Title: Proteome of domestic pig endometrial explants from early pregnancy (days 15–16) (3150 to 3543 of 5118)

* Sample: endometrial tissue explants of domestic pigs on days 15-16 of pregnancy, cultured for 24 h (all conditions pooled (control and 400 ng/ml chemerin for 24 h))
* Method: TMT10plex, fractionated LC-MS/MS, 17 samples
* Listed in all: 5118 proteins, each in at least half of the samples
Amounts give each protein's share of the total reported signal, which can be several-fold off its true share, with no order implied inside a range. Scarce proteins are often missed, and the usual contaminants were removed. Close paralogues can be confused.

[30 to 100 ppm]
* ABCF3 – ATP-binding cassette sub-family F member 3 isoform 1
* ABR – Active breakpoint cluster region-related protein
* ACAD11 – Uncharacterized protein
* ADAMTSL4 – PLAC domain-containing protein
* AKT2 – Non-specific serine/threonine protein kinase
* ALG9 – Mannosyltransferase
* APH1A – Uncharacterized protein
* APLP2 – Amyloid-like protein 2 isoform 3
* ARHGEF18 – Uncharacterized protein
* ARL2BP – ADP-ribosylation factor-like protein 2-binding protein
* ARMC1 – Armadillo repeat-containing protein 1
* ASS1 – Argininosuccinate synthase
* ATXN10 – Ataxin-10
* AZGP1 – MHC_I-like_Ag-recog domain-containing protein
* BABAM1 – Uncharacterized protein
* BOLA2B – BolA-like protein 2
* BUD13 – BUD13 homolog
* C1H15orf48 – Chromosome 1 C15orf48 homolog
* C6H19orf33 – Immortalization up-regulated protein
* CANT1 – Uncharacterized protein
* CCDC127 – Coiled-coil domain-containing protein 127
* CCDC25 – Coiled-coil domain-containing protein 25
* CCDC50 – CCDC50_N domain-containing protein
* CCN2 – CCN family member 2
* CCNK – Uncharacterized protein
* CD109 – Uncharacterized protein
* CDK5 – Protein kinase domain-containing protein
* CEP135 – Centrosomal protein of 135 kDa
* CFAP300 – Cilia- and flagella-associated protein 300
* CHCHD4 – Mitochondrial intermembrane space import and assembly protein 40 isoform 1
* CLCN7 – Chloride channel protein
* CLEC3B – Tetranectin
* CLIP2 – Uncharacterized protein
* CMTM4 – CKLF-like MARVEL transmembrane domain-containing protein 4 isoform 1
* COG3 – Component of oligomeric Golgi complex 3
* COMMD10 – COMM domain-containing protein
* COPS7B – COP9 signalosome subunit 7B
* COPS8 – COP9 signalosome complex subunit 8
* D2HGDH – FAD-binding PCMH-type domain-containing protein
* DAAM1 – Disheveled-associated activator of morphogenesis 1 isoform 2
* DAB2 – PID domain-containing protein
* DAD1 – Dolichyl-diphosphooligosaccharide--protein glycosyltransferase subunit DAD1
* DIDO1 – Uncharacterized protein
* DNAJB14 – DnaJ homolog subfamily B member 14 isoform 1
* DNASE2 – Deoxyribonuclease-2-alpha
* DNM3 – Dynamin GTPase
* DPY19L1 – Uncharacterized protein
* DUS3L – tRNA-dihydrouridine(47) synthase
* EDNRB – Endothelin receptor type B
* EHBP1 – Uncharacterized protein
* EIPR1 – EARP and GARP complex-interacting protein 1
* EPX – Eosinophil peroxidase
* EXOSC2 – Ribosomal RNA-processing protein 4
* FAM98C – Protein FAM98C
* FAP – Uncharacterized protein
* FAU – Small ribosomal subunit protein eS30
* FILIP1 – Filamin-A-interacting protein 1 isoform X1
* FKBP14 – Peptidylprolyl isomerase
* FSTL1 – Follistatin-like protein 1
* GABPB1 – ANK_REP_REGION domain-containing protein
* GATAD2B – GATA-type domain-containing protein
* GCAT – Aminotran_1_2 domain-containing protein
* GCDH – Glutaryl-CoA dehydrogenase, mitochondrial
* GGH – Folate gamma-glutamyl hydrolase
* GLTP – Glycolipid transfer protein
* GOLGA1 – GRIP domain-containing protein
* GRAMD2B – GRAM domain-containing protein
* GTF2A1 – Uncharacterized protein
* HBS1L – HBS1-like protein
* HEXIM2 – Uncharacterized protein
* HLCS – BPL/LPL catalytic domain-containing protein
* HMOX1 – Heme oxygenase 1
* HNRNPLL – Uncharacterized protein
* HPD – 4-hydroxyphenylpyruvate dioxygenase
* HSD11B2 – Hydroxysteroid 11-beta dehydrogenase 2
* IFIT2 – TPR_REGION domain-containing protein
* IGFBP3 – Insulin-like growth factor-binding protein 3
* INTS1 – DUF3677 domain-containing protein
* IPO4 – Importin N-terminal domain-containing protein
* IRAK4 – Interleukin-1 receptor-associated kinase 4
* ITIH3 – Uncharacterized protein
* JCAD – Uncharacterized protein
* KNG1 – Uncharacterized protein
* LAMC2 – Uncharacterized protein
* LANCL1 – Uncharacterized protein
* LDAH – Lipid droplet-associated hydrolase
* LEMD3 – LEM domain-containing protein
* LHPP – Phospholysine phosphohistidine inorganic pyrophosphate phosphatase
* LOC100624650 – 60S ribosomal protein L9
* LOC102162880 – Pre-mRNA-splicing factor ISY1 homolog
* LOC110259263 – C-type lectin domain-containing protein
* LPAR1 – Lysophosphatidic acid receptor 1
* LRRC17 – Uncharacterized protein
* LRRC40 – Uncharacterized protein
* LRRC57 – Leucine-rich repeat-containing protein 57
* LSM3 – U6 snRNA-associated Sm-like protein LSm3
* LSM4 – U6 snRNA-associated Sm-like protein LSm4
* LTBP1 – Uncharacterized protein
* MAP2K6 – Protein kinase domain-containing protein
* MAPRE3 – Uncharacterized protein
* MCM7 – DNA replication licensing factor MCM7
* MEPCE – RNA methyltransferase
* MFSD6 – Major facilitator superfamily domain-containing protein 6
* MICAL1 – F-actin monooxygenase
* MLF2 – Uncharacterized protein
* MRPL39 – Uncharacterized protein
* MTX1 – Metaxin-1
* NAAA – Uncharacterized protein
* NAXE – NAD(P)H-hydrate epimerase
* NCBP3 – Nuclear cap-binding protein subunit 3
* NDUFB5 – Complex I-SGDH
* NEK7 – Protein kinase domain-containing protein
* NF2 – FERM domain-containing protein
* NOTCH2 – Uncharacterized protein
* NPEPL1 – CYTOSOL_AP domain-containing protein
* NSRP1 – Coiled-coil domain-containing protein 55
* NT5C3A – 5-nucleotidase
* NUDT19 – Nucleoside diphosphate-linked moiety X motif 19
* OTUD6B – Ubiquitinyl hydrolase 1
* P02554 – Tubulin beta chain
* PAK1 – Protein kinase domain-containing protein
* PAM – Peptidyl-glycine alpha-amidating monooxygenase isoform X1
* PARS2 – Prolyl-tRNA synthetase
* PASK – Uncharacterized protein
* PGP – Uncharacterized protein
* PHF3 – Uncharacterized protein
* PHKG2 – Phosphorylase kinase
* PI4K2A – Phosphatidylinositol 4-kinase type 2
* PIP4K2A – Phosphatidylinositol 5-phosphate 4-kinase type-2 alpha
* PLSCR3 – Phospholipid scramblase
* PMPCB – Uncharacterized protein
* PNISR – Uncharacterized protein
* PNPLA7 – Uncharacterized protein
* PROB1 – Proline-rich basic protein 1
* PSMB9 – Proteasome subunit beta
* PTK2B – Non-specific protein-tyrosine kinase
* PTPN12 – Tyrosine-protein phosphatase non-receptor type 12
* PTPRA – Receptor-type tyrosine-protein phosphatase
* RAB43 – Uncharacterized protein
* RAB8A – Uncharacterized protein
* RAMAC – Uncharacterized protein
* RAP1A – Uncharacterized protein
* RBMX2 – RRM domain-containing protein
* RILPL1 – Uncharacterized protein
* RIPK3 – Receptor-interacting serine/threonine kinase 3
* RPL19 – 60S ribosomal protein L19
* RPL27A – 60S ribosomal protein L27a
* RPL32 – Large ribosomal subunit protein eL32
* RSL1D1 – Ribosomal L1 domain-containing protein 1
* SAR1B – Small COPII coat GTPase SAR1B
* SELENOH – Uncharacterized protein
* SELENOS – Selenoprotein S
* SEPTIN6 – Septin-type G domain-containing protein
* SERPINF1 – Pigment epithelium-derived factor
* SH3GL2 – Uncharacterized protein
* SIN3A – Paired amphipathic helix protein Sin3a
* SLC12A9 – Solute carrier family 12 member 9
* SLC1A5 – Amino acid transporter
* SLC44A1 – Uncharacterized protein
* SLC5A10 – Phosphoribosyl pyrophosphate synthase-associated protein 2 isoform 1
* SLC9A1 – Sodium/hydrogen exchanger 1
* SMARCD2 – SWIB domain-containing protein
* SMUG1 – Uncharacterized protein
* SMYD5 – SET and MYND domain-containing protein 5
* SNRPB2 – U1 small nuclear ribonucleoprotein A
* SNTB2 – Uncharacterized protein
* STAT2 – Signal transducer and activator of transcription 2
* SUMO1 – Small ubiquitin-related modifier 1
* SZRD1 – SUZ domain-containing protein 1
* TBC1D17 – Rab-GAP TBC domain-containing protein
* TBXAS1 – Thromboxane-A synthase
* TEAD1 – TEA domain-containing protein
* TIAL1 – Uncharacterized protein
* TMED4 – GOLD domain-containing protein
* TNFAIP8 – Uncharacterized protein
* TOR1AIP2 – Uncharacterized protein
* TRIM2 – B box-type domain-containing protein
* TRIM47 – Tripartite motif-containing protein 47
* TRRAP – Uncharacterized protein
* TSEN34 – tRNA-splicing endonuclease subunit Sen34
* TXNDC17 – Thioredoxin domain-containing protein 17
* UBE2D3 – Ubiquitin-conjugating enzyme E2 D3 isoform 1
* UBR1 – E3 ubiquitin-protein ligase
* USP8 – Uncharacterized protein
* VIRMA – Uncharacterized protein
* VPS37B – VPS37 C-terminal domain-containing protein
* WDR61 – WD repeat-containing protein 61 isoform a
* WDR77 – WD_REPEATS_REGION domain-containing protein
* WDR91 – WD repeat-containing protein 91
* XPC – DNA repair protein complementing XP-C cells isoform 5
* YIPF6 – Protein YIPF
* ZMYND8 – Uncharacterized protein

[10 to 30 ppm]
* ADAMTS1 – Peptidase M12B domain-containing protein
* ADO – 2-aminoethanethiol (Cysteamine) dioxygenase
* AGFG1 – Arf-GAP domain and FG repeat-containing protein 1 isoform 2
* AHCTF1 – Uncharacterized protein
* AIF1 – Allograft inflammatory factor 1
* ALDH5A1 – Uncharacterized protein
* ALG12 – Mannosyltransferase
* ANGPT2 – Angiopoietin-2
* ANKLE2 – LEM domain-containing protein
* ANKMY2 – Ankyrin repeat and MYND domain-containing protein 2
* ANKRD44 – ANK_REP_REGION domain-containing protein
* APOBR – Uncharacterized protein
* ARHGAP18 – Rho-GAP domain-containing protein
* ARHGEF28 – Uncharacterized protein
* ARL6 – ADP-ribosylation factor-like protein 6
* ARL6IP4 – ADP-ribosylation factor-like protein 6-interacting protein 4
* B3GAT3 – Galactosylgalactosylxylosylprotein 3-beta-glucuronosyltransferase
* BCAS1 – Uncharacterized protein
* BCR – Uncharacterized protein
* BNIP1 – Uncharacterized protein
* C1H9orf78 – Telomere length and silencing protein 1 homolog
* CAND2 – TIP120 domain-containing protein
* CCDC114 – Coiled-coil domain-containing protein 114 isoform X2
* CCDC170 – Coiled-coil domain-containing protein 170
* CCDC186 – Uncharacterized protein
* CD58 – Uncharacterized protein
* CFAP45 – Cilia- and flagella-associated protein 45
* CHD3 – DNA helicase
* CHDH – Uncharacterized protein
* CLN5 – Uncharacterized protein
* CNN2 – Calponin-2
* COL17A1 – Uncharacterized protein
* COPZ2 – Coatomer subunit zeta
* COQ6 – Ubiquinone biosynthesis monooxygenase COQ6, mitochondrial
* COX7A1 – Cytochrome c oxidase subunit 7A1, mitochondrial
* CRABP2 – Cellular retinoic acid-binding protein 2
* CRELD2 – Protein disulfide-isomerase
* CRYBG3 – Very large A-kinase anchor protein
* CSNK1A1 – Casein kinase I isoform alpha
* CTNNA2 – Uncharacterized protein
* CTR9 – TPR_REGION domain-containing protein
* CWC22 – MI domain-containing protein
* DBT – Dihydrolipoamide acetyltransferase component of pyruvate dehydrogenase complex
* DCAF1 – LisH domain-containing protein
* DCTN6 – Dynactin subunit 6
* DDX41 – RNA helicase
* DERA – 2-deoxy-D-ribose 5-phosphate aldolase
* DFFA – DNAation factor subunit alpha
* DNAJB12 – J domain-containing protein
* DTD1 – D-aminoacyl-tRNA deacylase
* ECHDC1 – Uncharacterized protein
* ECHDC3 – Uncharacterized protein
* EDC3 – Enhancer of mRNA-decapping protein 3
* EHBP1L1 – Uncharacterized protein
* EIF2AK2 – Uncharacterized protein
* EIF2B3 – Uncharacterized protein
* EIF2B4 – Eukaryotic translation initiation factor 2B subunit delta
* EMC10 – ER membrane protein complex subunit 10
* EML1 – Uncharacterized protein
* EPHA4 – Receptor protein-tyrosine kinase
* EXOC3 – Exocyst complex component 3
* FAM126A – Hyccin isoform X2
* FAM136A – Protein FAM136A
* FAM20B – Glycosaminoglycan xylosylkinase
* FDX1 – Adrenodoxin, mitochondrial
* FEN1 – Flap endonuclease 1
* FOXK1 – Uncharacterized protein
* FRMD8 – FERM domain-containing protein
* GJA1 – Gap junction alpha-1 protein
* GM2A – Ganglioside GM2 activator isoform X1
* GNAI1 – Guanine nucleotide-binding protein G(I) subunit alpha-1 isoform 1
* GPC6 – Glypican-6
* GRK2 – G protein-coupled receptor kinase
* HDAC10 – Hist_deacetyl domain-containing protein
* HDAC3 – Histone deacetylase 3
* HECTD1 – HECT-type E3 ubiquitin transferase
* HMGB3 – Uncharacterized protein
* HNRNPH2 – Uncharacterized protein
* HSDL1 – Inactive hydroxysteroid dehydrogenase-like protein 1 isoform X1
* HTRA1 – Uncharacterized protein
* I3L7W9 – Transmembrane protein 119
* IER3IP1 – Immediate early response 3-interacting protein 1
* IFT172 – Uncharacterized protein
* IGFBP7 – Uncharacterized protein
* IRF6 – Interferon regulatory factor 6
* KDM2A – Uncharacterized protein
* KIZ – Centrosomal protein kizuna
* KLKB1 – Uncharacterized protein
* LACTB – Uncharacterized protein
* LARP4B – HTH La-type RNA-binding domain-containing protein
* LIMS1 – LIM and senescent cell antigen-like-containing domain protein
* LOC100737676 – SH2 domain containing 4A
* LRCH1 – Leucine-rich repeat and calponin homology domain-containing protein 1 isoform 3
* LRRC8C – Pannexin_like domain-containing protein
* LSG1 – CP-type G domain-containing protein
* MAPK13 – Mitogen-activated protein kinase
* MBOAT2 – Uncharacterized protein
* MCC – Uncharacterized protein
* MDC1 – Mediator of DNA damage checkpoint protein 1
* METTL3 – Uncharacterized protein
* MMS19 – MMS19 nucleotide excision repair protein
* MRPS23 – MRP-S23 domain-containing protein
* MRPS27 – Uncharacterized protein
* MTHFD2 – Methenyltetrahydrofolate cyclohydrolase
* MYADM – Uncharacterized protein
* MYEF2 – Uncharacterized protein
* MYO1E – Uncharacterized protein
* NADSYN1 – Glutamine-dependent NAD(+) synthetase
* NCAM1 – Uncharacterized protein
* NCOR2 – Uncharacterized protein
* NDUFB4 – Complex I-B15
* NECTIN2 – Nectin-2 isoform alpha
* NEK1 – Protein kinase domain-containing protein
* NIF3L1 – NIF3-like protein 1
* NUDT12 – Nucleoside diphosphate-linked moiety X motif 12
* NUDT16 – Nudix hydrolase domain-containing protein
* NUP43 – Nucleoporin Nup43 isoform X2
* NXF1 – Nuclear RNA export factor 1 isoform 1
* OSBPL1A – Oxysterol-binding protein
* OSBPL8 – Oxysterol-binding protein
* OSGEP – N6-L-threonylcarbamoyladenine synthase
* P15980 – SLA class II histocompatibility antigen, DQ haplotype C alpha chain
* P15982 – SLA class II histocompatibility antigen, DQ haplotype C beta chain
* PACS1 – Uncharacterized protein
* PANK2 – Uncharacterized protein
* PARP14 – Poly [ADP-ribose] polymerase
* PDCD10 – Uncharacterized protein
* PDZD11 – PDZ domain-containing protein 11
* PHF6 – Uncharacterized protein
* PHLDB2 – PH domain-containing protein
* PIK3AP1 – DBB domain-containing protein
* PIK3R1 – Phosphatidylinositol 3-kinase 85 kDa regulatory subunit alpha
* PKN1 – Uncharacterized protein
* PKN2 – Protein kinase C
* PKP2 – Uncharacterized protein
* PLXDC2 – PSI domain-containing protein
* PLXNA1 – Sema domain-containing protein
* POLD1 – DNA polymerase
* POLR3E – Uncharacterized protein
* PRKCD – Protein kinase C
* PRL – Prolactin
* PRSS55 – Peptide-methionine (S)-S-oxide reductase
* PTPRK – Protein-tyrosine-phosphatase
* PWP1 – WD_REPEATS_REGION domain-containing protein
* RAB12 – Uncharacterized protein
* RAB19 – Uncharacterized protein
* RAB23 – Uncharacterized protein
* RAE1 – mRNA export factor
* REEP3 – Receptor expression-enhancing protein
* RPS23 – Small ribosomal subunit protein uS12
* RRS1 – Ribosome biogenesis regulatory protein
* RSRC2 – Arginine/serine-rich coiled-coil protein 2 isoform X1
* SH3BP1 – Uncharacterized protein
* SHFL – Repressor of yield of DENV protein isoform 1
* SLC30A7 – Uncharacterized protein
* SLC30A9 – Solute carrier family 30 member 9
* SLC45A2 – Membrane-associated transporter protein
* SLC4A1AP – FHA domain-containing protein
* SNX33 – Sorting nexin
* SNX8 – PX domain-containing protein
* SRCAP – Helicase SRCAP
* SSH3 – Uncharacterized protein
* STK38L – Uncharacterized protein
* STX2 – Syntaxin-2 isoform 2
* SUGP1 – Uncharacterized protein
* TAF5 – Transcription initiation factor TFIID subunit 5 isoform 1
* TBC1D31 – Uncharacterized protein
* TBK1 – Protein kinase domain-containing protein
* TBRG4 – FAST kinase domain-containing protein 4
* TCTN2 – DUF1619 domain-containing protein
* TIMM10 – Translocase of inner mitochondrial membrane 10
* TIMM9 – zf-Tim10_DDP domain-containing protein
* TMCO1 – Calcium load-activated calcium channel
* TNS2 – Uncharacterized protein
* TRAPPC10 – Trafficking protein particle complex subunit 10 isoform a
* TRIO – Non-specific serine/threonine protein kinase
* TRIP12 – E3 ubiquitin-protein ligase TRIP12
* TSR1 – Bms1-type G domain-containing protein
* TSSC4 – Protein TSSC4
* TTC7B – TPR_REGION domain-containing protein
* TUBA3E – Tubulin alpha chain
* TUBB4A – Tubulin beta chain
* TUBGCP3 – Gamma-tubulin complex component
* UBR3 – E3 ubiquitin-protein ligase
* UCK1 – Uridine kinase
* UEVLD – UEV domain-containing protein
* UNK – Uncharacterized protein
* URM1 – Ubiquitin-related modifier 1
* USP40 – USP domain-containing protein
* VAV3 – Uncharacterized protein
* VPS11 – Vacuolar protein sorting-associated protein 11 homolog
* VPS33A – Vacuolar protein sorting 33A homolog
* WDR37 – Uncharacterized protein
* WDR4 – tRNA (guanine-N(7)-)-methyltransferase non-catalytic subunit WDR4
* WDR5 – WD repeat-containing protein 5 isoform X1
* WDR73 – WD repeat-containing protein 73
* WRNIP1 – ATPase WRNIP1 isoform 1
* WTAP – Female-lethal(2)D homolog
* WWP2 – E3 ubiquitin-protein ligase
* YOD1 – Ubiquitin thioesterase OTU1
* ZFPL1 – Zinc finger protein-like 1
* ZNF326 – Uncharacterized protein